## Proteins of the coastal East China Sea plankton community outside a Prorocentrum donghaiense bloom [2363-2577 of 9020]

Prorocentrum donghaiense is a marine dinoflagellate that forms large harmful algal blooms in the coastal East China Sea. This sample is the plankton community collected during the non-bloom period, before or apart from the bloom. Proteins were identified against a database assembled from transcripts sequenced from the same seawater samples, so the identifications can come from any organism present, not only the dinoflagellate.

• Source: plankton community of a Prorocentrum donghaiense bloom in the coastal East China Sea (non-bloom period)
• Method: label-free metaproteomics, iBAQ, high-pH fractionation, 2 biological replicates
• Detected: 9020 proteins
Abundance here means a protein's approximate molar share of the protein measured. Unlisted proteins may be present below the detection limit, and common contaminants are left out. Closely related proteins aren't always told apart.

2363. Unigene284805_All – 1-159 3 479 calmodulin isoform 1 from Galdieria sulphuraria	40 ppm
2364. CL67123.Contig7_All – 1-259 6 782 hypothetical protein EMIHUDRAFT_356503 from Emiliania huxleyi	40 ppm
2365. Unigene26876_All – 1-200 77 676 FKBP type peptidylprolyl isomerase from Emiliania huxleyi	40 ppm
2366. CL68244.Contig8_All – 1-192 3 578 hypothetical protein ZEAMMB73_332083 from Zea mays	40 ppm
2367. CL19732.Contig2_All – 1-171 103 615 canine-like rab-type small G protein from Thalassiosira pseudonana	40 ppm
2368. Unigene466821_All	40 ppm
2369. Unigene173780_All – 1-248 4 747 light-harvesting protein, partial from Symbiodinium sp. C3	40 ppm
2370. Unigene21610_All – 1-164 80 571 predicted protein from Phaeodactylum tricornutum	40 ppm
2371. Unigene44297_All – 1-85 395 649 unknown protein from Heterocapsa triquetra	40 ppm
2372. CL12684.Contig3_All – 1-529 96 1682 T-complex protein 1 from Saprolegnia parasitica	40 ppm
2373. CL55725.Contig1_All – 1-213 50 688 hypothetical protein AURANDRAFT_24857 from Aureococcus anophagefferens	40 ppm
2374. CL206.Contig37_All – 1-82 3 248 ribosomal protein S5 from Amphidinium carterae	40 ppm, seen in 1 of 2
2375. CL37372.Contig2_All – 1-866 143 2740 ATP-binding cassette superfamily from Bathycoccus prasinos	40 ppm
2376. CL67911.Contig1_All – 1-201 113 715 conserved hypothetical protein from Pfiesteria piscicida	40 ppm
2377. CL7006.Contig16_All – 1-460 71 1450 hypothetical protein VOLCADRAFT_79082 from Volvox carteri	40 ppm
2378. Unigene101307_All	40 ppm
2379. CL68705.Contig1_All – 1-258 54 827 PREDICTED: U2 small nuclear ribonucleoprotein A&apos from Nicotiana tomentosiformis	40 ppm, seen in 1 of 2
2380. CL12031.Contig1_All – 1-168 6 509 plastid-lipid associated protein PAP / fibrillin family protein from Ectocarpus siliculosus	40 ppm
2381. Unigene279662_All from Symbiodinium microadriaticum	40 ppm
2382. Unigene46252_All – 1-213 59 697 conserved unknown protein from Ectocarpus siliculosus	40 ppm
2383. CL15677.Contig2_All – 1-542 105 1730 cytosolic glucose-6-phosphate isomerase from Lingulodinium polyedrum	40 ppm
2384. Unigene306737_All – 1-185 73 627 hypothetical protein GUITHDRAFT_137181 from Guillardia theta	40 ppm
2385. CL51851.Contig3_All – 1-107 83 403 PREDICTED: 60S acidic ribosomal protein P2-1-like from Cicer arietinum	40 ppm
2386. CL20240.Contig3_All – 1-348 40 1083 hypothetical protein H310_13802 from Aphanomyces invadans	40 ppm
2387. Unigene158956_All – 1-294 205 1086 hypothetical protein THAOC_32445 from Thalassiosira oceanica	40 ppm
2388. Unigene650345_All – 1-107 12 332 Histone H4 from Triticum urartu	40 ppm
2389. CL51671.Contig1_All – 1-218 66 719 predicted protein from Phaeodactylum tricornutum	40 ppm
2390. CL68809.Contig3_All – 1-360 88 1167 predicted protein from Micromonas sp. RCC299	39 ppm
2391. CL6029.Contig1_All – 1-446 42 1379 sulfolipid biosynthesis protein from Thalassiosira pseudonana	39 ppm
2392. Unigene23751_All – 1-416 139 1386 CoA-transferase family protein from Galdieria sulphuraria	39 ppm
2393. CL16146.Contig1_All – 1-150 120 569 AP2 complex subunit sigma putative from Albugo laibachii	39 ppm
2394. Unigene32635_All – 1-101 64 366 predicted protein from Phaeodactylum tricornutum	39 ppm
2395. Unigene703252_All – 1-150 44 493 60S ribosomal protein L28, putative from Ectocarpus siliculosus	39 ppm
2396. Unigene167673_All – 1-103 75 383 hypothetical protein THAOC_04852 from Thalassiosira oceanica	39 ppm
2397. CL35494.Contig3_All – 1-280 332 1171 hypothetical protein EMIHUDRAFT_105271 from Emiliania huxleyi	39 ppm
2398. CL51886.Contig2_All_1	39 ppm
2399. Unigene632997_All – 1-64 32 223 predicted protein from Thalassiosira pseudonana	39 ppm
2400. Unigene70792_All – 1-107 2 322 U2 snRNP auxiliary factor from Amphidinium carterae	39 ppm, seen in 1 of 2
2401. Unigene141954_All – 1-115 1296 1640 hypothetical protein SORBIDRAFT_01g026810 from Sorghum bicolor	39 ppm
2402. Unigene101296_All – 1-515 118 1662 26S proteasome regulatory complex, subunit RPN3 from Guillardia theta	39 ppm
2403. Unigene162254_All – 1-188 152 715 expressed protein from Aureococcus anophagefferens	39 ppm
2404. Unigene10418_All – 1-192 107 682 hypothetical protein THAOC_33332 from Thalassiosira oceanica	39 ppm
2405. Unigene122560_All – 1-440 297 1616 hypothetical protein GUITHDRAFT_95862 from Guillardia theta	39 ppm
2406. CL27262.Contig3_All – 1-584 267 2018 hypothetical protein GUITHDRAFT_94821 from Guillardia theta	39 ppm
2407. CL23616.Contig2_All – 1-676 103 2130 predicted protein from Micromonas sp. RCC299	39 ppm
2408. CL24553.Contig1_All – 1-238 34 747 hypothetical protein THAOC_00550 from Thalassiosira oceanica	39 ppm
2409. Unigene443159_All	39 ppm
2410. CL11840.Contig2_All – 1-405 266 1480 sodium phosphate cotransporter from Thalassiosira pseudonana	39 ppm
2411. CL5007.Contig23_All – 1-89 61 327 flagellar outer dynein arm light chain 8 from Micromonas sp. RCC299	39 ppm
2412. Unigene80855_All – 1-218 62 715 orotidine 5&apos from Phytophthora parasitica	39 ppm
2413. CL10764.Contig1_All – 1-664 95 2086 predicted protein from Arabidopsis lyrata	39 ppm
2414. Unigene86549_All	39 ppm, seen in 1 of 2
2415. CL60813.Contig3_All – 1-128 2 385 hypothetical protein GUITHDRAFT_162044 from Guillardia theta	39 ppm
2416. CL38375.Contig2_All from Oryza sativa	39 ppm, seen in 1 of 2
2417. CL21550.Contig1_All – 1-229 100 786 hypothetical protein GUITHDRAFT_99668 from Guillardia theta	39 ppm
2418. CL50433.Contig2_All – 1-98 39 332 pre-mRNA-processing factor 4 from Galdieria sulphuraria	39 ppm
2419. Unigene21377_All – 1-129 233 619 ribosomal protein L12 (chloroplast) from Lithodesmium undulatum	39 ppm
2420. Unigene138023_All – 1-506 142 1659 hypothetical protein EMIHUDRAFT_100471 from Emiliania huxleyi	39 ppm
2421. Unigene463_All – 1-1365 358 4452 H subunit of Mg chelatase from Guillardia theta	39 ppm
2422. Unigene142396_All – 1-316 33 980 hypothetical protein, variant from Phytophthora parasitica	39 ppm
2423. CL54930.Contig3_All – 1-291 268 1140 putative formate/nitrite transporter from Emiliania huxleyi	39 ppm
2424. Unigene117003_All – 1-404 113 1324 probable fumerate reductase from Heterocapsa triquetra	39 ppm
2425. Unigene174134_All	39 ppm
2426. Unigene276486_All	39 ppm
2427. Unigene480763_All – 1-86 20 277 hypothetical protein SELMODRAFT_131219 from Selaginella moellendorffii	39 ppm
2428. CL13997.Contig13_All – 1-997 100 3090 NAD(P) transhydrogenase from Chondrus crispus	39 ppm
2429. CL14123.Contig2_All – 1-226 1 678 photosystem II protein D2 from Lingulodinium polyedrum	39 ppm
2430. Unigene129242_All – 1-190 159 728 carbamoyl-phosphate synthase from Emiliania huxleyi	39 ppm
2431. CL27978.Contig3_All – 1-313 57 995 RL5, ribosomal protein 5, 60S large ribosomal subunit from Thalassiosira pseudonana	39 ppm
2432. CL20218.Contig9_All – 1-76 26 253 ribosomal protein L27a from Oxyrrhis marina	39 ppm
2433. Unigene181906_All	39 ppm
2434. Unigene103581_All – 1-129 261 647 ubiquitin-conjugating enzyme E2 variant from Galdieria sulphuraria	38 ppm
2435. Unigene444890_All – 1-387 75 1235 hypothetical protein GUITHDRAFT_69845 from Guillardia theta	38 ppm
2436. Unigene120831_All – 1-267 307 1107 predicted protein from Ostreococcus lucimarinus	38 ppm
2437. Unigene162656_All – 1-285 102 956 Carboxyvinyl-carboxyphosphonate phosphorylmutase from Emiliania huxleyi	38 ppm
2438. Unigene190477_All	38 ppm
2439. Unigene61684_All – 1-477 133 1563 hypothetical protein GUITHDRAFT_166346 from Guillardia theta	38 ppm
2440. Unigene24632_All – 1-133 56 454 Uncharacterised protein family UPF0434/Trm112 from Ostreococcus tauri	38 ppm
2441. Unigene42878_All – 1-203 96 704 predicted protein from Phaeodactylum tricornutum	38 ppm
2442. CL58056.Contig22_All – 1-100 29 328 glyceraldehyde-3-phosphate dehydrogenase from Lingulodinium polyedrum	38 ppm
2443. Unigene76964_All – 1-444 103 1434 hypothetical protein F441_13804 from Phytophthora parasitica	38 ppm
2444. Unigene16242_All	38 ppm
2445. Unigene23868_All – 1-387 63 1223 aldolase A from Emiliania huxleyi	38 ppm
2446. Unigene3863_All – 1-338 16 1029 GDP-L-fucose synthase 1 from Zea mays	38 ppm
2447. Unigene527271_All	38 ppm
2448. Unigene128335_All – 1-636 32 1939 hsp70-like protein from Phytophthora parasitica	38 ppm
2449. Unigene288710_All – 1-95 2 286 phosphoglycerate kinase from Heterocapsa triquetra	38 ppm
2450. CL51825.Contig1_All – 1-147 36 476 nucleoside diphosphate kinase 3 from Phaeodactylum tricornutum	38 ppm
2451. Unigene13657_All	38 ppm
2452. CL30170.Contig2_All – 1-219 58 714 hypothetical protein GUITHDRAFT_153127 from Guillardia theta	38 ppm
2453. CL47901.Contig3_All – 1-249 501 1247 hypothetical protein EMIHUDRAFT_225481 from Emiliania huxleyi	38 ppm
2454. Unigene175283_All	38 ppm
2455. CL19825.Contig1_All	38 ppm
2456. CL44450.Contig2_All – 1-285 275 1129 cathepsin B-like cysteine protease from Guillardia theta	38 ppm
2457. CL2947.Contig5_All – 1-381 78 1220 hypothetical protein THAOC_03561 from Thalassiosira oceanica	38 ppm
2458. CL18995.Contig1_All – 1-624 180 2051 predicted protein from Micromonas sp. RCC299	38 ppm
2459. Unigene80166_All – 1-112 105 440 ribosomal protein S26 from Karlodinium veneficum	38 ppm
2460. Unigene28787_All	38 ppm
2461. CL5830.Contig7_All – 1-221 237 899 Protein of unknown function DUF1275 from Nannochloropsis gaditana	38 ppm
2462. Unigene181602_All – 1-217 261 911 hypothetical protein GUITHDRAFT_155686 from Guillardia theta	38 ppm
2463. Unigene62984_All – 1-83 156 404 hypothetical protein AURANDRAFT_78111, partial from Aureococcus anophagefferens	38 ppm
2464. CL67523.Contig7_All – 1-84 60 311 acidic ribosomal protein, partial from Prorocentrum minimum	38 ppm
2465. Unigene119509_All – 1-210 55 684 lipocalin-like protein from Karlodinium veneficum	37 ppm
2466. CL57711.Contig3_All – 1-205 99 713 hypothetical protein THAOC_04305 from Thalassiosira oceanica	37 ppm
2467. CL1975.Contig13_All – 1-163 80 568 hypothetical protein EMIHUDRAFT_369290 from Emiliania huxleyi	37 ppm
2468. Unigene22229_All – 1-315 168 1112 hypothetical protein EMIHUDRAFT_439983 from Emiliania huxleyi	37 ppm
2469. CL52449.Contig1_All – 1-89 231 497 predicted protein from Ostreococcus lucimarinus	37 ppm
2470. Unigene104059_All – 1-446 64 1401 Target SNARE coiled-coil domain from Ostreococcus tauri	37 ppm
2471. Unigene195940_All – 1-97 20 310 hypothetical protein from Heterocapsa rotundata	37 ppm
2472. CL63320.Contig2_All – 1-416 358 1605 hypothetical protein GUITHDRAFT_117470 from Guillardia theta	37 ppm
2473. Unigene421802_All – Growth arrest-specific protein 8 homolog	37 ppm
2474. Unigene26649_All – 1-354 2 1063 beta-tubulin from Karenia brevis	37 ppm
2475. Unigene175650_All – 1-182 492 1037 hypothetical protein CHLREDRAFT_127770 from Chlamydomonas reinhardtii	37 ppm
2476. CL16861.Contig2_All – 1-124 26 397 unknown protein from Heterocapsa triquetra	37 ppm
2477. Unigene88965_All – 1-169 323 829 eukaryotic-type carbonic anhydrase from Medicago truncatula	37 ppm
2478. Unigene120164_All – 1-327 275 1255 predicted protein from Bathycoccus prasinos	37 ppm
2479. Unigene119054_All – 1-262 61 846 rhodopsin from Polarella glacialis	37 ppm
2480. Unigene42721_All – 1-321 1 963 hypothetical protein GUITHDRAFT_154060 from Guillardia theta	37 ppm
2481. Unigene285947_All – 1-91 2 274 oxygen-evolving enhancer protein 1 of photosystem II from Emiliania huxleyi	37 ppm
2482. Unigene117756_All – 1-198 858 1451 RNA-binding protein from Chlamydomonas reinhardtii	37 ppm
2483. Unigene2113_All – 1-458 146 1519 PREDICTED: protein disulfide isomerase-like 1-4-like isoform X1 from Citrus sinensis	37 ppm
2484. Unigene279746_All – 1-260 98 877 hypothetical protein EMIHUDRAFT_356503 from Emiliania huxleyi	37 ppm
2485. CL40580.Contig1_All – 1-204 296 907 hypothetical protein ARALYDRAFT_492083 from Arabidopsis lyrata	37 ppm, seen in 1 of 2
2486. CL45040.Contig3_All – 1-908 22 2745 predicted protein from Micromonas sp. RCC299	37 ppm
2487. Unigene65155_All	37 ppm
2488. CL23586.Contig1_All – 1-526 2 1579 ATP-dependent RNA helicase DBP2, putative from Chondrus crispus	37 ppm
2489. CL5007.Contig36_All – 1-60 1 180 dynein light chain 2, cytoplasmic from Saprolegnia diclina	37 ppm
2490. CL4406.Contig2_All	37 ppm
2491. CL9966.Contig3_All – 1-241 3 725 predicted protein from Micromonas sp. RCC299	37 ppm
2492. Unigene169749_All	37 ppm
2493. Unigene151869_All – 1-130 5 394 PREDICTED: 60S ribosomal protein L26-1-like isoform 1 from Glycine max	37 ppm
2494. Unigene9320_All – 1-184 16 567 PREDICTED: 60S ribosomal protein L17-2-like from Cucumis sativus	37 ppm
2495. CL42842.Contig2_All – 1-297 64 954 cysteine proteinase from Oxyrrhis marina	37 ppm
2496. CL56268.Contig1_All from Oryza sativa	37 ppm
2497. Unigene49170_All – 1-194 60 641 GTP-binding protein from Emiliania huxleyi	37 ppm, seen in 1 of 2
2498. CL59365.Contig1_All – 1-252 40 795 hypothetical protein THAOC_21891 from Thalassiosira oceanica	37 ppm
2499. CL714.Contig5_All – 1-119 97 453 ribosomal protein L35A from Karlodinium veneficum	37 ppm, seen in 1 of 2
2500. CL1682.Contig2_All – 1-271 200 1012 formate/nitrite transporter family member from Thalassiosira pseudonana	37 ppm
2501. Unigene99425_All – 1-653 113 2071 predicted protein from Micromonas sp. RCC299	37 ppm
2502. Unigene205971_All	37 ppm
2503. Unigene39635_All – 1-525 52 1626 predicted protein from Micromonas sp. RCC299	37 ppm
2504. CL3881.Contig1_All	37 ppm
2505. Unigene5249_All – 1-140 103 522 hypothetical protein GUITHDRAFT_89759 from Guillardia theta	37 ppm
2506. Unigene448513_All – 1-175 26 550 hypothetical protein GUITHDRAFT_175448 from Guillardia theta	36 ppm
2507. CL64597.Contig2_All – 1-104 38 349 predicted protein from Phaeodactylum tricornutum	36 ppm
2508. Unigene109165_All – 1-103 103 411 Cytochrome c, class IA/ IB from Ostreococcus tauri	36 ppm
2509. CL15145.Contig4_All – 1-488 749 2212 hypothetical protein GUITHDRAFT_156049 from Guillardia theta	36 ppm
2510. CL4668.Contig20_All – 1-83 2 250 mitochondrial cytochrome c1, partial from Karlodinium veneficum	36 ppm
2511. Unigene138990_All – 1-159 2 478 hypothetical protein GUITHDRAFT_64866 from Guillardia theta	36 ppm
2512. CL15255.Contig2_All – 1-128 560 943 hypothetical protein PHYSODRAFT_493555 from Phytophthora sojae	36 ppm, seen in 1 of 2
2513. Unigene65056_All – 1-219 77 733 predicted protein from Thalassiosira pseudonana	36 ppm
2514. CL43781.Contig1_All – 1-302 102 1007 hypothetical protein EMIHUDRAFT_464758 from Emiliania huxleyi	36 ppm
2515. CL2305.Contig3_All – 1-286 249 1106 hypothetical protein EMIHUDRAFT_471311 from Emiliania huxleyi	36 ppm
2516. Unigene99599_All – 1-540 2 1621 unnamed protein product from Blastocystis hominis	36 ppm
2517. CL24630.Contig7_All – 1-327 249 1229 aspartic protease from Nannochloropsis gaditana	36 ppm
2518. CL2431.Contig3_All – 1-529 58 1644 hypothetical protein SPRG_01439 from Saprolegnia parasitica	36 ppm
2519. CL42878.Contig1_All – 1-226 248 925 unknown from Prorocentrum minimum	36 ppm
2520. CL12333.Contig1_All – 1-210 170 799 hypothetical protein CHLREDRAFT_192775 from Chlamydomonas reinhardtii	36 ppm
2521. CL51546.Contig2_All – 1-156 91 558 glutaredoxin-related protein from Oxyrrhis marina	36 ppm
2522. Unigene424475_All	36 ppm
2523. Unigene466192_All – 1-197 11 601 predicted protein from Hordeum vulgare	36 ppm
2524. At4g14342 – 1-69 1 207 Uncharacterized protein At4g14342 from Arabidopsis thaliana	36 ppm
2525. Unigene3_All – 1-357 3 1073 light-harvesting polyprotein precursor from Amphidinium carterae	36 ppm
2526. Unigene438319_All – 1-160 48 527 hypothetical protein THAOC_01144 from Thalassiosira oceanica	36 ppm
2527. Unigene79637_All – 1-196 295 882 unknown from Prorocentrum minimum	36 ppm
2528. Unigene183905_All	36 ppm
2529. CL725.Contig2_All – 1-348 116 1159 PREDICTED: endoplasmic reticulum-Golgi intermediate compartment protein 3-like from Malus domestica	36 ppm
2530. CL28960.Contig2_All – 1-306 176 1093 hypothetical protein EMIHUDRAFT_414266 from Emiliania huxleyi	36 ppm
2531. CL42252.Contig3_All – 1-218 3 656 light-harvesting Chl a protein 2 from Guillardia theta	36 ppm
2532. CL16351.Contig2_All – 1-659 89 2065 PREDICTED: putative leucine-rich repeat-containing protein DDB_G0290503 isoform X1 from Eucalyptus grandis	36 ppm
2533. CL23712.Contig2_All – 1-663 83 2071 unnamed protein product from Blastocystis hominis	36 ppm
2534. Unigene162751_All – 1-137 288 698 hypothetical protein EMIHUDRAFT_241374 from Emiliania huxleyi	36 ppm
2535. CL21620.Contig6_All – 1-467 122 1522 PREDICTED: dihydrolipoyl dehydrogenase 1, mitochondrial-like from Cucumis sativus	36 ppm
2536. CL1962.Contig1_All	36 ppm
2537. Unigene143233_All – 1-247 295 1035 hypothetical protein MICPUN_57375 from Micromonas sp. RCC299	36 ppm
2538. CL17118.Contig5_All – 1-282 184 1029 unnamed protein product from Coffea canephora	36 ppm
2539. CL68418.Contig4_All from Symbiodinium sp. C3	36 ppm
2540. Unigene89030_All – 1-113 49 387 PREDICTED: 60S ribosomal protein L19-1-like from Malus domestica	36 ppm
2541. CL12567.Contig1_All – 1-247 64 804 hypothetical protein THAOC_08056 from Thalassiosira oceanica	36 ppm
2542. Unigene553329_All – 1-228 44 727 60S ribosomal protein L10A from Ectocarpus siliculosus	36 ppm
2543. CL43963.Contig2_All – 1-201 99 701 unknown protein from Heterocapsa triquetra	36 ppm
2544. CL55435.Contig1_All – 1-254 97 858 hypothetical protein AURANDRAFT_34319, partial from Aureococcus anophagefferens	36 ppm
2545. Unigene10064_All – 1-185 5 559 ribosomal protein L18A from Karlodinium veneficum	36 ppm
2546. CL18360.Contig2_All – 1-825 68 2542 predicted protein from Physcomitrella patens	36 ppm
2547. CL848.Contig1_All – 1-362 47 1132 chloroplast light harvesting protein isoform 12 from Karlodinium veneficum	36 ppm
2548. Unigene307029_All – 1-197 26 616 protein fucoxanthin chlorophyll a/c protein from Phaeodactylum tricornutum	36 ppm
2549. Unigene181022_All – 1-258 36 809 20 kda chaperonin from Nannochloropsis gaditana	35 ppm
2550. Unigene126448_All – 1-190 3 572 60S ribosomal protein L11 from Zea mays	35 ppm, seen in 1 of 2
2551. CL7949.Contig8_All – 1-83 4 252 guanine nucleotide-binding protein beta SU like protein from Cryptomonas paramecium	35 ppm
2552. CL60654.Contig1_All – 1-162 117 602 PREDICTED: pleckstrin homology domain-containing family A member 8-like isoform X2 from Phoenix dactylifera	35 ppm
2553. CL28622.Contig1_All – 1-419 88 1344 hypothetical protein VOLCADRAFT_96068 from Volvox carteri	35 ppm
2554. Unigene139798_All – 1-200 48 647 putative plastid-lipid-associated protein 4, chloroplastic, partial from Auxenochlorella protothecoides	35 ppm
2555. CL53379.Contig2_All – 1-261 721 1503 hypothetical protein EMIHUDRAFT_104191 from Emiliania huxleyi	35 ppm
2556. CL38855.Contig1_All – 1-203 21 629 predicted protein from Hordeum vulgare	35 ppm
2557. Unigene179563_All	35 ppm
2558. CL24852.Contig4_All – 1-406 49 1266 predicted protein from Physcomitrella patens	35 ppm
2559. CL7652.Contig1_All – 1-237 70 780 hypothetical protein THAOC_19150 from Thalassiosira oceanica	35 ppm, seen in 1 of 2
2560. CL68342.Contig3_All – 1-304 281 1192 hypothetical protein AURANDRAFT_25936 from Aureococcus anophagefferens	35 ppm
2561. Unigene88064_All – 1-178 44 577 ARL3, ARF-like Ras superfamily GTPase from Ectocarpus siliculosus	35 ppm, seen in 1 of 2
2562. Unigene20883_All – 1-454 74 1435 methionine S-adenosyl transferase from Euglena gracilis	35 ppm
2563. CL1880.Contig5_All – 1-376 365 1492 hypothetical protein EMIHUDRAFT_464758 from Emiliania huxleyi	35 ppm
2564. Unigene288455_All – 1-170 4 513 hypothetical protein THAOC_14731 from Thalassiosira oceanica	35 ppm
2565. Unigene65500_All – 1-305 11 925 translation elongation factor Ts from Emiliania huxleyi	35 ppm
2566. Unigene194926_All – 1-115 7 351 rhodopsin from Polarella glacialis	35 ppm
2567. CL35178.Contig7_All – 1-658 155 2128 predicted protein from Micromonas sp. RCC299	35 ppm
2568. Unigene62915_All – 1-199 241 837 hypothetical protein AURANDRAFT_18874 from Aureococcus anophagefferens	35 ppm
2569. CL15894.Contig2_All – 1-429 71 1357 hypothetical protein Tb10.6k15.3460 from Alexandrium fundyense	35 ppm
2570. Unigene99216_All – 1-367 160 1260 RNA-binding protein, putative from Ectocarpus siliculosus	35 ppm
2571. CL44451.Contig1_All – 1-321 67 1029 hypothetical protein EMIHUDRAFT_466244 from Emiliania huxleyi	35 ppm
2572. Unigene30543_All – 1-122 101 466 hypothetical protein H310_04533 from Aphanomyces invadans	35 ppm
2573. Unigene153470_All – 1-101 19 321 hypothetical protein H632_c94p4 from Helicosporidium sp. ATCC 50920	35 ppm
2574. Unigene51878_All – 1-170 11 520 hypothetical protein AURANDRAFT_58864 from Aureococcus anophagefferens	35 ppm
2575. Unigene180271_All – 1-142 104 529 hypothetical protein PHYSODRAFT_353704 from Phytophthora sojae	35 ppm
2576. Unigene124019_All – 1-161 109 591 unknown from Pfiesteria piscicida	35 ppm
2577. CL6421.Contig4_All – 1-312 299 1234 fructose 1,6 biphosphate aldolase from Amphidinium carterae	35 ppm